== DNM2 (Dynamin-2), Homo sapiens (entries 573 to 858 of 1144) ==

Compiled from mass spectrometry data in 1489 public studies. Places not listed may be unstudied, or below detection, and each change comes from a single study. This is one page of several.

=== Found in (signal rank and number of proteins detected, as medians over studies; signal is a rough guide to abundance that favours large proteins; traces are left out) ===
92-1 cells [no. 840 of 2900 (1 study)]
H1792 cells [no. 830 of 2900 (1 study)]
OKF6/TERT1 cells [no. 1000 of 4100 (1 study)]
HUVEC-CS cells [no. 1200 of 5900 (1 study)]
iPS cells [no. 900 of 3400 (5 studies, 830 to 1100)]
keratinocytes [no. 980 of 4000 (5 studies, 530 to 1300)]
Flp-In T-REx 293 cells [no. 1400 of 8300 (1 study)]
tonsil [no. 930 of 3600 (2 studies, 730 to 1100)]
tumor-associated macrophages [no. 1100 of 4700 (2 studies, 410 to 1700)]
thoracic aorta [no. 1300 of 6800 (1 study)]
THP-1 cells (Homo sapiens with Mycobacterium marinum) [no. 860 of 3100 (1 study)]
mobilized peripheral blood CD34+ cells [no. 1400 of 8300 (1 study)]
bone marrow stromal cells [no. 840 of 2800 (2 studies, 690 to 980)]
Panc-1 cells [no. 1200 of 5900 (7 studies, 1000 to 2200)]
1321N1 cells [no. 1600 of 11000 (1 study)]
infrarenal aorta [no. 770 of 2300 (1 study)]
iPSC-derived cardiomyocytes [no. 1100 of 4600 (8 studies, middle half 680 to 1200)]
Hs68 cells [no. 540 of 1200 (1 study)]
HCC1937 cells [no. 1000 of 4100 (1 study)]
Ramos cells [no. 1000 of 4300 (4 studies, 850 to 1600)]
JHOC-5 cells [no. 1300 of 6900 (2 studies, 960 to 1700)]
pelvis [no. 1200 of 5400 (1 study)]
small airway [no. 820 of 2600 (1 study)]
high-grade glioma [no. 940 of 3500 (2 studies, 650 to 1200)]
lung alveoli [no. 660 of 1700 (1 study)]
ascending colon [no. 770 of 2300 (1 study)]
LNCaP cells [no. 1100 of 5000 (8 studies, middle half 1100 to 1200)]
astrocytes [no. 1000 of 4000 (3 studies, 480 to 1200)]
T24 cells [no. 1100 of 4400 (4 studies, 820 to 2600)]
triple-negative breast cancer cells [no. 770 of 2300 (1 study)]
OE33 cells [no. 1100 of 4600 (2 studies, 980 to 1200)]
cerebellum [no. 990 of 3700 (5 studies, 220 to 1400)]
foreskin fibroblasts [no. 890 of 3000 (3 studies, 680 to 1200)]
kidney [no. 950 of 3400 (6 studies, 230 to 1500)]
leukocytes [no. 480 of 880 (1 study)]
brown adipocytes [no. 900 of 3100 (1 study)]
lung [no. 870 of 2900 (8 studies, middle half 760 to 960)]
skull [no. 1100 of 4200 (2 studies, 880 to 1200)]
ChiPS4 cells [no. 1000 of 3900 (1 study)]
patient-derived glioblastoma cells [no. 1000 of 4100 (1 study)]
brain organoids (Homo sapiens with Oropouche virus) [no. 1200 of 5200 (1 study)]
bone marrow [no. 1000 of 3800 (2 studies, 900 to 1100)]
adrenal medulla [no. 810 of 2400 (1 study)]
HCC827 cells [no. 1100 of 4500 (2 studies, 250 to 2000)]
dorsolateral prefrontal cortex [no. 880 of 2800 (1 study)]
meningioma [no. 660 of 1600 (2 studies, 520 to 810)]
293T cells [no. 1200 of 5400 (2 studies, 900 to 1500)]
IMR-90 cells [no. 1400 of 7500 (1 study)]
oocytes [no. 730 of 1900 (1 study)]
iPSC-derived neuronal cells [no. 1500 of 7600 (1 study)]
premotor cortex [no. 1000 of 3700 (1 study)]
HFF-1 cells (Homo sapiens with Monkeypox virus) [no. 930 of 3000 (1 study)]
induced neurons [no. 1300 of 5900 (5 studies, 260 to 1600)]
MIA PaCa-2 cells [no. 1200 of 5200 (10 studies, middle half 860 to 1400)]
SK-MEL-28 cells [no. 1400 of 7000 (2 studies, 1200 to 1600)]
temporal cortex [no. 1200 of 4800 (2 studies, 690 to 1600)]
KGN cells [no. 1100 of 4100 (3 studies, 760 to 1300)]
urothelial tumor cells [no. 1000 of 3700 (1 study)]
ALL-SIL cells [no. 970 of 3300 (1 study)]
synovial membrane [no. 1400 of 7000 (1 study)]
RH36 cells [no. 1100 of 4300 (1 study)]
myotubes [no. 1000 of 3500 (2 studies, 640 to 1400)]
CD4+ CAR-T cells [no. 1200 of 5100 (1 study)]
nucleus pulposus [no. 490 of 830 (1 study)]
3D bone model [no. 990 of 3300 (1 study)]
cerebral organoids [no. 1300 of 5400 (9 studies, middle half 810 to 1400)]
cardiac fibroblasts [no. 970 of 3200 (2 studies, 560 to 1400)]
OSU-CLL cells [no. 500 of 840 (1 study)]
OMM2.5 cells [no. 1000 of 3400 (1 study)]
dermal fibroblasts [no. 1300 of 5300 (10 studies, middle half 1000 to 1500)]
iPSC-derived neural cells [no. 1600 of 8300 (1 study)]
pancreatic β-like cell spheroids [no. 840 of 2400 (1 study)]
293T cells (Homo sapiens with Severe acute respiratory syndrome coronavirus 2) [no. 1500 of 7600 (1 study)]
bone marrow mesenchymal stromal cells [no. 1200 of 4800 (2 studies, 710 to 1700)]
SQ20B cells [no. 990 of 3200 (1 study)]
occipital artery [no. 1100 of 4200 (1 study)]
PL45 cells [no. 870 of 2500 (1 study)]
HT-1080 cells [no. 1200 of 5000 (5 studies, 340 to 1700)]
bile [no. 790 of 2000 (2 studies, 760 to 820)]
pancreatic stellate cells [no. 1100 of 4200 (1 study)]
ACH-3P cells [no. 900 of 2600 (1 study)]
lung microvascular endothelial cells [no. 1200 of 4600 (1 study)]
SU-DIPGXIII cells [no. 910 of 2600 (1 study)]
neural progenitor cells [no. 1400 of 6500 (4 studies, 350 to 2400)]
MUTZ-3 cells [no. 1200 of 4200 (1 study)]
HepG2 cells [no. 1400 of 5800 (21 studies, middle half 910 to 1800)]
A549-hACE2 cells [no. 1500 of 6700 (1 study)]
Capan-2 cells [no. 1100 of 3700 (2 studies, 810 to 1400)]
A549 cells (Homo sapiens with Severe acute respiratory syndrome coronavirus 2) [no. 1100 of 4100 (4 studies, 1000 to 1400)]
H1975 cells [no. 990 of 3000 (1 study)]
iPSC-derived midbrain dopaminergic neurons [no. 1500 of 6800 (2 studies, 1100 to 1800)]
stem cell-derived cardiomyocyte aggregates [no. 1100 of 4000 (1 study)]
hematopoietic stem cells [no. 1100 of 3500 (1 study)]
HBLAK cells [no. 890 of 2400 (1 study)]
LOUCY cells [no. 1100 of 3600 (1 study)]
heart [no. 1100 of 3500 (4 studies, 800 to 1500)]
cardiac microtissue [no. 1000 of 3300 (1 study)]
BLM cells [no. 1600 of 7700 (1 study)]
endometrial stromal cells [no. 650 of 1300 (1 study)]
WM-266-4 cells [no. 910 of 2500 (1 study)]
OVCAR-3 cells [no. 1700 of 8700 (2 studies, 1200 to 2200)]
liver [no. 1300 of 4700 (20 studies, middle half 1100 to 1500)]
pluripotent stem cells [no. 1400 of 5600 (1 study)]
temporal artery [no. 1200 of 4200 (1 study)]
NCI-H1650 cells [no. 1100 of 3300 (1 study)]
HEK293T cells (Homo sapiens with Severe acute respiratory syndrome coronavirus 2) [no. 1300 of 5200 (1 study)]
H226 cells [no. 1000 of 3100 (1 study)]
hCMEC/D3 cells [no. 1400 of 5500 (2 studies, 1300 to 1400)]
A549-hACE2 cells (Homo sapiens with Severe acute respiratory syndrome coronavirus 2) [no. 1500 of 6700 (1 study)]
distal colon [no. 730 of 1600 (1 study)]
HEL cells [no. 1400 of 5500 (1 study)]
SK-MEL-147 cells [no. 1700 of 8000 (1 study)]
ACHN cells [no. 1100 of 3400 (1 study)]
induced hepatocytes [no. 1400 of 5900 (1 study)]
HSMM-C3 cells [no. 1200 of 4100 (1 study)]
prostate [no. 950 of 2500 (3 studies, 440 to 1400)]
VCaP cells [no. 1500 of 6300 (2 studies, 990 to 2000)]
proximal colon [no. 750 of 1600 (1 study)]
sperm [no. 1100 of 3300 (8 studies, middle half 720 to 1200)]
hepatocyte spheroids [no. 1100 of 3200 (3 studies, 810 to 1300)]
iPSC-derived cardiomyocyte differentiation culture [no. 1300 of 4400 (1 study)]
circulating osteoprogenitor cells [no. 1000 of 2900 (1 study)]
spleen [no. 1100 of 3200 (1 study)]
carotid artery [no. 890 of 2200 (1 study)]
HPB-ALL cells [no. 1100 of 3200 (1 study)]
HMEC-1 cells [no. 1100 of 3300 (1 study)]
kidney organoids [no. 1200 of 3800 (2 studies, 910 to 1500)]
SNU-387 cells [no. 1500 of 6300 (2 studies, 890 to 2200)]
teratoma [no. 1100 of 3400 (1 study)]
epithelial cells [no. 1000 of 2900 (1 study)]
terminal ileum [no. 760 of 1500 (1 study)]
A431 cells [no. 1500 of 6200 (4 studies, 930 to 1600)]
visceral adipose tissue [no. 950 of 2400 (2 studies, 840 to 1100)]
U2OS cells [no. 1400 of 5200 (18 studies, middle half 1200 to 1800)]
pancreatic stroma [no. 880 of 2000 (1 study)]
Merkel cell carcinoma xenograft tumor (Homo sapiens with Mus musculus) [no. 2000 of 11000 (1 study)]
mature scar [no. 740 of 1400 (1 study)]
pancreatic cancer cells [no. 1600 of 6300 (3 studies, 940 to 2400)]
Huh7 cells (Homo sapiens with Severe acute respiratory syndrome coronavirus 2) [no. 1500 of 5900 (2 studies, 1100 to 1900)]
UM-UC-3 cells [no. 1300 of 4100 (2 studies, 910 to 1600)]
SK-N-BE(2)-C cells [no. 1400 of 4700 (1 study)]
cerebellar cortex [no. 760 of 1500 (1 study)]
B-ALL cells [no. 850 of 1800 (1 study)]
imBMEP-A cells [no. 1200 of 3500 (1 study)]
tear fluid [no. 1100 of 3100 (4 studies, 480 to 1600)]
nasal mucosa [no. 1300 of 4000 (1 study)]
CHLA-266 cells [no. 1100 of 2700 (1 study)]
neuroepithelial stem cells [no. 1100 of 3200 (1 study)]
colon cancer cells [no. 1600 of 6100 (1 study)]
LM3 cells [no. 1500 of 5300 (1 study)]
hTERT-BJ-5ta fibroblasts [no. 980 of 2300 (1 study)]
prostate cancer cells [no. 1900 of 8400 (2 studies, 1100 to 2700)]
articular chondrocytes [no. 1700 of 7200 (1 study)]
cytotrophoblast progenitor cells [no. 1100 of 2900 (1 study)]
tubulointerstitium [no. 740 of 1300 (1 study)]
sural nerve [no. 630 of 920 (1 study)]
neural stem cell spheroids [no. 1100 of 2600 (1 study)]
retina [no. 1300 of 4100 (2 studies, 690 to 2000)]
cartilage chondrocytes [no. 1200 of 3100 (1 study)]
carotid atherosclerotic plaque [no. 1100 of 3000 (2 studies, 560 to 1700)]
mural thrombus [no. 870 of 1700 (1 study)]
JSQ-3 cells [no. 1200 of 3300 (1 study)]
urine [no. 970 of 2100 (2 studies, 750 to 1200)]
HPNE cells [no. 1500 of 4900 (1 study)]
myocardium [no. 1100 of 2800 (1 study)]
saliva [no. 730 of 1200 (1 study)]
entorhinal cortex [no. 1500 of 4800 (1 study)]
A549-ACE2 cells (Homo sapiens with Severe acute respiratory syndrome-related coronavirus) [no. 1600 of 5700 (1 study)]
HMC3 cells [no. 2000 of 8200 (1 study)]
olfactory mucosa [no. 1200 of 3300 (1 study)]
BE(2)-C cells [no. 1600 of 5400 (2 studies, 1400 to 1800)]
SUIT-2 cells [no. 1100 of 2500 (1 study)]
HPDE cells [no. 1100 of 2500 (1 study)]
blood serum [no. 790 of 1300 (1 study)]
air-liquid interface bronchial epithelial cultures (Homo sapiens with Rhinovirus C) [no. 960 of 1900 (1 study)]
C3A cells [no. 1300 of 3400 (1 study)]
143B cells [no. 1500 of 4500 (1 study)]
esophageal epithelium [no. 1100 of 2500 (1 study)]
iPSC-derived podocytes [no. 1300 of 3400 (1 study)]
primary hepatocytes [no. 1600 of 5400 (2 studies, 1600 to 1700)]
interventricular septum [no. 1600 of 5400 (1 study)]
lung airway cells [no. 860 of 1500 (1 study)]
bile duct [no. 1500 of 4600 (1 study)]
H1688 cells [no. 1000 of 2200 (1 study)]
Hs 766T cells [no. 1200 of 2700 (1 study)]
right ventricle myocardium [no. 1100 of 2600 (1 study)]
hepatocytes [no. 1300 of 3500 (7 studies, 1100 to 2100)]
right atrial appendage [no. 1400 of 3900 (1 study)]
bone marrow mesenchymal progenitor cells [no. 1300 of 3500 (1 study)]
LN-18 cells [no. 1100 of 2300 (1 study)]
prostate tumor xenograft [no. 870 of 1500 (1 study)]
femoral artery [no. 1400 of 3600 (1 study)]
Calu-3 cells [no. 1900 of 7400 (2 studies, 1800 to 2100)]
skeletal muscle fibers [no. 1100 of 2300 (4 studies, 920 to 1800)]
BT12 cells [no. 1100 of 2400 (1 study)]
skeletal muscle [no. 1200 of 2800 (10 studies, middle half 960 to 1500)]
substantia nigra [no. 1600 of 4800 (3 studies, 750 to 2100)]
intestine [no. 1200 of 2600 (1 study)]
BeWo b30 cells [no. 1500 of 4000 (1 study)]
olfactory neuroepithelial cells [no. 1200 of 2900 (1 study)]
HK-2 cells [no. 1600 of 4600 (2 studies, 1100 to 2000)]
iPSC-derived midbrain progenitor cells [no. 1900 of 6700 (1 study)]
PEO1 cells [no. 1900 of 6300 (1 study)]
tumor interstitial fluid [no. 1100 of 2200 (1 study)]
C-33 A cells [no. 870 of 1400 (1 study)]
adipose-derived stem cells [no. 1300 of 3100 (1 study)]
muscle-tendon tissue [no. 1300 of 3000 (1 study)]
HGEK-16 gingival keratinocytes (Homo sapiens with Aggregatibacter actinomycetemcomitans) [no. 1400 of 3300 (1 study)]
diffuse intrinsic pontine glioma cells [no. 1200 of 2600 (1 study)]
fibroblasts (Homo sapiens with Human betaherpesvirus 5) [no. 2000 of 6900 (1 study)]
telencephalic organoids [no. 1900 of 5900 (1 study)]
hippocampal graft (Homo sapiens with Mus musculus) [no. 2100 of 7600 (1 study)]
EBC-1 cells [no. 2000 of 7100 (1 study)]
NBL-S cells [no. 1500 of 3900 (1 study)]
drain fluid [no. 940 of 1500 (1 study)]
menstrual blood-derived mesenchymal stem cells [no. 880 of 1300 (1 study)]
Huh7 xenograft tumor (Homo sapiens with Mus musculus) [no. 1600 of 4400 (1 study)]
Purkinje cells [no. 1500 of 3400 (1 study)]
chorionic villi [no. 970 of 1500 (1 study)]
thyroid [no. 1100 of 1900 (3 studies, 280 to 1300)]
NLF cells [no. 1500 of 3600 (1 study)]
SK-BR-3 cells [no. 1900 of 5600 (3 studies, 430 to 3600)]
CFPAC-1 cells [no. 1200 of 2300 (1 study)]
stem cell-derived islets [no. 1800 of 4700 (1 study)]
HGEK-16 gingival keratinocytes [no. 1400 of 3100 (1 study)]
ERα-CALUX cells [no. 1800 of 4700 (1 study)]
HepaRG cells [no. 1200 of 2300 (2 studies, 860 to 1600)]
HCT-15 cells [no. 2000 of 5900 (2 studies, 1000 to 2900)]
soleus muscle [no. 1600 of 3600 (1 study)]
surgical drain fluid [no. 1100 of 1700 (1 study)]
OV231 cells [no. 2200 of 7200 (1 study)]
Huh7 cells (Homo sapiens with SARS coronavirus) [no. 2100 of 6500 (1 study)]
QH cells [no. 1600 of 3500 (1 study)]
N/TERT-1 keratinocytes [no. 2200 of 6900 (1 study)]
trigeminal ganglion [no. 1300 of 2300 (1 study)]
HGEK-16 gingival keratinocytes (Homo sapiens with Aggregatibacter aphrophilus with Aggregatibacter actinomycetemcomitans) [no. 1500 of 3300 (1 study)]
Huh-7 Lunet cells [no. 1400 of 2700 (1 study)]
skin tumor [no. 2200 of 6500 (1 study)]
LN-229 cells [no. 1500 of 2900 (1 study)]
1411H cells [no. 1300 of 2100 (1 study)]
Huh7 cells (Homo sapiens with MERS coronavirus) [no. 2300 of 6900 (1 study)]
HGEK-16 gingival keratinocytes (Homo sapiens with Aggregatibacter aphrophilus) [no. 1600 of 3300 (1 study)]
MDA-MB-436 cells [no. 1100 of 1600 (1 study)]
hippocampus [no. 1800 of 4100 (2 studies, 1700 to 1900)]
placenta [no. 1100 of 1600 (3 studies, 800 to 1200)]
lymph node [no. 1300 of 2000 (1 study)]
cortical neurons [no. 1300 of 2200 (1 study)]
H292 cells [no. 1200 of 1700 (1 study)]
NIH:OVCAR-3 cells [no. 2000 of 4900 (1 study)]
frontal lobe [no. 1500 of 3000 (1 study)]
germinal vesicle oocytes [no. 2200 of 6000 (1 study)]
anus [no. 1500 of 2600 (1 study)]
melanoma tumor [no. 1500 of 2700 (1 study)]
left ventricle myocardium [no. 1500 of 2700 (2 studies, 1100 to 1900)]
iPSC-derived dopaminergic neurons [no. 2800 of 8800 (1 study)]
NCI-H292 cells [no. 1300 of 2000 (1 study)]
H1944 cells [no. 1600 of 2700 (1 study)]
AML blasts [no. 2300 of 5800 (2 studies, 780 to 3800)]
SCC-25 cells [no. 1700 of 3300 (1 study)]
choroid plexus organoids [no. 2400 of 6300 (1 study)]
sensorimotor cortex [no. 1700 of 3200 (1 study)]
double-positive cells [no. 2300 of 5800 (1 study)]
BxPC-3 cells [no. 1800 of 3300 (3 studies, 1000 to 1800)]
PANC-1 and stellate cell co-culture [no. 1500 of 2200 (1 study)]
CuFi-5 cells [no. 1900 of 3700 (1 study)]
aortic valve [no. 1900 of 3800 (1 study)]
SF188 cells [no. 1700 of 2800 (1 study)]
SK-HEP-1 cells [no. 2000 of 3600 (1 study)]
middle temporal gyrus [no. 1900 of 3200 (1 study)]
pheochromocytoma cells [no. 2000 of 3600 (1 study)]
motor cortex [no. 1900 of 3000 (1 study)]
pancreatic cancer cell lines [no. 2000 of 3500 (1 study)]
neurons [no. 2700 of 5800 (1 study)]
IMR-32 cells [no. 2000 of 3200 (1 study)]
amniotic fluid cells [no. 1800 of 2700 (1 study)]
2-cell embryo [no. 2800 of 6100 (1 study)]
blastocyst [no. 2900 of 5800 (1 study)]
HSC-6 cells [no. 2200 of 3200 (1 study)]
prefrontal cortex [no. 3500 of 8500 (1 study)]

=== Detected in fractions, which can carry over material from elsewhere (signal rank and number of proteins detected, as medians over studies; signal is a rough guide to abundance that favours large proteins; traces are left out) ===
brain microvessels, microvessels [no. 69 of 1600 (1 study)]
spinal cord, synaptoneurosomes [no. 140 of 5500 (1 study)]
primary NK cells, extracellular vesicles [no. 86 of 1700 (1 study)]
HEK293 cells, culture medium [no. 140 of 2500 (1 study)]
red blood cells, membranes [no. 94 of 1100 (1 study)]
middle frontal gyrus, membranes [no. 120 of 1700 (1 study)]
prefrontal cortex, large extracellular vesicles [no. 99 of 1100 (1 study)]